Title: aroF-I Phospho-2-dehydro-3-deoxyheptonate aldolase in Pseudomonas putida [Q88KG6]

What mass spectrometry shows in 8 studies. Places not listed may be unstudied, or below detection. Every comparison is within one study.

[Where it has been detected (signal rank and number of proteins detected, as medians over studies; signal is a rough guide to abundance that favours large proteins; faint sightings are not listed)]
cultured cells  #460 of 2100 (8 studies, middle half 360 to 520)

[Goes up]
30 mM NaF vs no NaF in PP_3125 deletion — Pseudomonas putida KT2440 cells in early exponential growth — 2.2x (n=3)
0.2 mM NaF vs no NaF in crcB deletion — Pseudomonas putida KT2440 cells in early exponential growth — 2.1x (n=3)